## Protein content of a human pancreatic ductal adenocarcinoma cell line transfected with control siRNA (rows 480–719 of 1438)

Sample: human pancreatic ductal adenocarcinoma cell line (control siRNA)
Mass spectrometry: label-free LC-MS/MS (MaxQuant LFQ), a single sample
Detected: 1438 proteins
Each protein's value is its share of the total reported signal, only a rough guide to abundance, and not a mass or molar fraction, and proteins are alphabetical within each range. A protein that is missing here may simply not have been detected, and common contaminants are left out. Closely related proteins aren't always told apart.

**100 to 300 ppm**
Gene,Name
AARS1,"Alanine--tRNA ligase, cytoplasmic"
ABCE1,ATP-binding cassette sub-family E member 1
ACAA2,"3-ketoacyl-CoA thiolase, mitochondrial"
ACADVL,"Very long-chain specific acyl-CoA dehydrogenase, mitochondrial"
ACO2,"Aconitate hydratase, mitochondrial"
AGR2,Anterior gradient protein 2 homolog
AHNAK2,Protein AHNAK2
AHSA1,Activator of 90 kDa heat shock protein ATPase homolog 1
AK2,"Adenylate kinase 2, mitochondrial"
AKR1B1,Aldo-keto reductase family 1 member B1
AKR1B10/AKR1B15,Aldo-keto reductase family 1 member B10
ANXA10,Annexin A10
ANXA3,Annexin A3
ANXA7,Annexin A7
AP2A1,AP-2 complex subunit alpha-1
ARCN1,Coatomer subunit delta
ARF5,ADP-ribosylation factor 5
ARHGAP1,Rho GTPase-activating protein 1
ARPC2,Actin-related protein 2/3 complex subunit 2
ARPC4,Actin-related protein 2/3 complex subunit 4
ATP1B1,Sodium/potassium-transporting ATPase subunit beta-1
ATP5PF,"ATP synthase peripheral stalk subunit F6, mitochondrial"
ATP6V1B2,"V-type proton ATPase subunit B, brain isoform"
BAG3,BAG family molecular chaperone regulator 3
BCLAF1,Bcl-2-associated transcription factor 1
BLVRB,Flavin reductase (NADPH)
BSG,Basigin
BTF3,Transcription factor BTF3
BZW2,eIF5-mimic protein 1
CALU,Calumenin
CAND1,Cullin-associated NEDD8-dissociated protein 1
CAPG,Macrophage-capping protein
CBR1,Carbonyl reductase [NADPH] 1
CD151,CD151 antigen
CD44,CD44 antigen
CD59,CD59 glycoprotein
CDH1,Cadherin-1
CDV3,Protein CDV3 homolog
CLTB,Clathrin light chain B
CNBP,CCHC-type zinc finger nucleic acid binding protein
CNN2,Calponin-2
COPA,Coatomer subunit alpha
COPG1,Coatomer subunit gamma-1
COPZ1,Coatomer subunit zeta-1
CORO1B,Coronin-1B
CORO1C,Coronin-1C
CRABP2,Cellular retinoic acid-binding protein 2
CROCC,Rootletin
CTPS1,CTP synthase 1
CYRIB,CYFIP-related Rac1 interactor B
DAD1,Dolichyl-diphosphooligosaccharide--protein glycosyltransferase subunit DAD1
DARS1,"Aspartate--tRNA ligase, cytoplasmic"
DBI,Acyl-CoA-binding protein
DCTN2,Dynactin subunit 2
DDX17,Probable ATP-dependent RNA helicase DDX17
DDX3X/DDX3Y,ATP-dependent RNA helicase DDX3X
derp12,dihydrolipoyl dehydrogenase
DHX15,ATP-dependent RNA helicase DHX15
DIAPH1,Protein diaphanous homolog 1
DLAT,"Dihydrolipoyllysine-residue acetyltransferase component of pyruvate dehydrogenase complex, mitochondrial"
DLD,"Dihydrolipoyl dehydrogenase, mitochondrial"
DLST,"Dihydrolipoyllysine-residue succinyltransferase component of 2-oxoglutarate dehydrogenase complex, mitochondrial"
DNAJA1,DnaJ homolog subfamily A member 1
DNAJA2,DnaJ homolog subfamily A member 2
DNAJB1,DnaJ homolog subfamily B member 1
DPP3,Dipeptidyl peptidase 3
DYNLL1,"Dynein light chain 1, cytoplasmic"
ECHS1,"Enoyl-CoA hydratase, mitochondrial"
EDF1,Endothelial differentiation-related factor 1
EHD1,EH domain-containing protein 1
EHD4,EH domain-containing protein 4
EIF2AK2,"Interferon-induced, double-stranded RNA-activated protein kinase"
EIF2S2,Eukaryotic translation initiation factor 2 subunit 2
EIF3B,Eukaryotic translation initiation factor 3 subunit B
EIF3F,Eukaryotic translation initiation factor 3 subunit F
EIF3M,Eukaryotic translation initiation factor 3 subunit M
EIF5,Eukaryotic translation initiation factor 5
ELOB,Elongin-B
ELOC,Elongin-C
EPRS1,Bifunctional glutamate/proline--tRNA ligase
ERH,Enhancer of rudimentary homolog
ERO1A,ERO1-like protein alpha
ERP44,Endoplasmic reticulum resident protein 44
ESYT1,Extended synaptotagmin-1
FBL,rRNA 2'-O-methyltransferase fibrillarin
FEN1,Flap endonuclease 1
FH,"Fumarate hydratase, mitochondrial"
FKBP1A,Peptidyl-prolyl cis-trans isomerase FKBP1A
G3BP1,Ras GTPase-activating protein-binding protein 1
GART,Trifunctional purine biosynthetic protein adenosine-3
GBP1,Guanylate-binding protein 1
GGCT,Gamma-glutamylcyclotransferase
GMPS,GMP synthase [glutamine-hydrolyzing]
GNAI2,Guanine nucleotide-binding protein G(i) subunit alpha-2
GTF2I,General transcription factor II-I
H1-10,Histone H1.10
HADHB,"Trifunctional enzyme subunit beta, mitochondrial"
HARS1/HARS2,"Histidine--tRNA ligase, cytoplasmic"
HCFC1,Host cell factor 1
HCLS1,Hematopoietic lineage cell-specific protein
HINT1,Adenosine 5'-monophosphoramidase HINT1
HLA-B,"HLA class I histocompatibility antigen, B alpha chain"
HM13,Signal peptide peptidase
HMGB2,High mobility group protein B2
HMGB3,High mobility group protein B3
HNRNPAB,Heterogeneous nuclear ribonucleoprotein A/B
HNRNPDL,Heterogeneous nuclear ribonucleoprotein D-like
HNRNPF,Heterogeneous nuclear ribonucleoprotein F
HNRNPR,Heterogeneous nuclear ribonucleoprotein R
HNRNPUL2,Heterogeneous nuclear ribonucleoprotein U-like protein 2
HPRT1,Hypoxanthine-guanine phosphoribosyltransferase
HSD17B10,3-hydroxyacyl-CoA dehydrogenase type-2
HUWE1,E3 ubiquitin-protein ligase HUWE1
IFI16,Gamma-interferon-inducible protein 16
IFIT2,Interferon-induced protein with tetratricopeptide repeats 2
IPO7,Importin-7
KHSRP,Far upstream element-binding protein 2
KIF5B,Kinesin-1 heavy chain
KPNA2,Importin subunit alpha-1
LAD1,Ladinin-1
LAMP2,Lysosome-associated membrane glycoprotein 2
LCN2,Neutrophil gelatinase-associated lipocalin
LETM1,Mitochondrial proton/calcium exchanger protein
LGALS3,Galectin-3
LRRC47,Leucine-rich repeat-containing protein 47
MAP4,Microtubule-associated protein 4
MARS1,"Methionine--tRNA ligase, cytoplasmic"
MAT2A,S-adenosylmethionine synthase isoform type-2
MRPL12,Large ribosomal subunit protein bL12m
MYH14,Myosin-14
MYO1B,Unconventional myosin-Ib
NAP1L1,Nucleosome assembly protein 1-like 1
NAPA,Alpha-soluble NSF attachment protein
NMI,N-myc-interactor
NNT,"NAD(P) transhydrogenase, mitochondrial"
NOMO2/NOMO3/NOMO1,BOS complex subunit NOMO2
NOP2,28S rRNA (cytosine(4447)-C(5))-methyltransferase
NOSIP,Nitric oxide synthase-interacting protein
NPEPPS/NPEPPSL1,Puromycin-sensitive aminopeptidase
NSUN2,RNA cytosine C(5)-methyltransferase NSUN2
NT5C3,5'-nucleotidase
NUB1,NEDD8 ultimate buster 1
NUMA1,Nuclear mitotic apparatus protein 1
OAS1,2'-5'-oligoadenylate synthase 1
OAS3,2'-5'-oligoadenylate synthase 3
OASL,2'-5'-oligoadenylate synthase-like protein
OGDH,2-oxoglutarate dehydrogenase complex component E1
OLA1,Obg-like ATPase 1
PFDN2,Prefoldin subunit 2
PFDN5,Prefoldin subunit 5
PFKL,"ATP-dependent 6-phosphofructokinase, liver type"
PGD,"6-phosphogluconate dehydrogenase, decarboxylating"
PGM1,Phosphoglucomutase-1
PGRMC1,Membrane-associated progesterone receptor component 1
PHGDH,D-3-phosphoglycerate dehydrogenase
PLSCR1,Phospholipid scramblase 1
PNPT1,"Polyribonucleotide nucleotidyltransferase 1, mitochondrial"
PPA2,"Inorganic pyrophosphatase 2, mitochondrial"
PRMT5,Protein arginine N-methyltransferase 5
PRPF19,Pre-mRNA-processing factor 19
PRPF8,Pre-mRNA-processing-splicing factor 8
PSMA1,Proteasome subunit alpha type-1
PSMA3,Proteasome subunit alpha type-3
PSMA5,Proteasome subunit alpha type-5
PSMB7,Proteasome subunit beta type-7
PSMC3,26S proteasome regulatory subunit 6A
PSMC4,26S proteasome regulatory subunit 6B
PSMC6,26S proteasome regulatory subunit 10B
PSMD1,26S proteasome non-ATPase regulatory subunit 1
PSMD11,26S proteasome non-ATPase regulatory subunit 11
PSMD13,26S proteasome non-ATPase regulatory subunit 13
PSMD2,26S proteasome non-ATPase regulatory subunit 2
PSMD3,26S proteasome non-ATPase regulatory subunit 3
PTPN1,Tyrosine-protein phosphatase non-receptor type 1
PUF60,Poly(U)-binding-splicing factor PUF60
QARS1,Glutamine--tRNA ligase
RAB10,Ras-related protein Rab-10
RAB5C/RAB5A,Ras-related protein Rab-5C
RALY,RNA-binding protein Raly
RANGAP1,Ran GTPase-activating protein 1
RAP1A,Ras-related protein Rap-1A
RARS1,"Arginine--tRNA ligase, cytoplasmic"
RBBP4,Histone-binding protein RBBP4
RCC1,Regulator of chromosome condensation
RCC2,Protein RCC2
RIGI,Antiviral innate immune response receptor RIG-I
RNPEP,Aminopeptidase B
RPL36A,Large ribosomal subunit protein eL42
RPL37A/RPL37AP8,Large ribosomal subunit protein eL43
RPS10/RPS10P5,Small ribosomal subunit protein eS10
RPS23,Small ribosomal subunit protein uS12
RPS28,Small ribosomal subunit protein eS28
S100A13,Protein S100-A13
S100A14,Protein S100-A14
S100A16,Protein S100-A16
SARNP,SAP domain-containing ribonucleoprotein
SEC61B,Protein transport protein Sec61 subunit beta
SEPTIN7,Septin-7
SF3B2,Splicing factor 3B subunit 2
SKP1,S-phase kinase-associated protein 1
SLC25A24,Mitochondrial adenyl nucleotide antiporter SLC25A24
SLC2A1,"Solute carrier family 2, facilitated glucose transporter member 1"
SLK,STE20-like serine/threonine-protein kinase
SNRNP200,U5 small nuclear ribonucleoprotein 200 kDa helicase
SRP14,Signal recognition particle 14 kDa protein
SRRM2,Serine/arginine repetitive matrix protein 2
SRRT,Serrate RNA effector molecule homolog
SRSF6,Serine/arginine-rich splicing factor 6
SSB,Lupus La protein
ST13/ST13P5/ST13P4,Hsc70-interacting protein
STMN1,Stathmin
STOML2,"Stomatin-like protein 2, mitochondrial"
STT3A,Dolichyl-diphosphooligosaccharide--protein glycosyltransferase subunit STT3A
TCOF1,Treacle protein
TFG,Protein TFG
TMED2,Transmembrane emp24 domain-containing protein 2
TMED9,Transmembrane emp24 domain-containing protein 9
TMEM109,Voltage-gated monoatomic cation channel TMEM109
TOMM34,Mitochondrial import receptor subunit TOM34
TOMM40,Mitochondrial import receptor subunit TOM40 homolog
TPM4,Tropomyosin alpha-4 chain
TPR,Nucleoprotein TPR
TRAP1,"Heat shock protein 75 kDa, mitochondrial"
TRIM25,E3 ubiquitin/ISG15 ligase TRIM25
TUBA4A,Tubulin alpha-4A chain
TWF1,Twinfilin-1
TXNDC5,Thioredoxin domain-containing protein 5
UBE2I,SUMO-conjugating enzyme UBC9
UBE2L6,Ubiquitin/ISG15-conjugating enzyme E2 L6
UBE2M,NEDD8-conjugating enzyme Ubc12
UBE2V1,Ubiquitin-conjugating enzyme E2 variant 1
UGT1A10/UGT1A4/UGT1A3/…,UDP-glucuronosyltransferase 1A10
UQCRC2,"Cytochrome b-c1 complex subunit 2, mitochondrial"
USP14,Ubiquitin carboxyl-terminal hydrolase 14
USP5,Ubiquitin carboxyl-terminal hydrolase 5
VAMP8,Vesicle-associated membrane protein 8
VASP,Vasodilator-stimulated phosphoprotein
VDAC3,Non-selective voltage-gated ion channel VDAC3
VIM,Vimentin
YWHAH,14-3-3 protein eta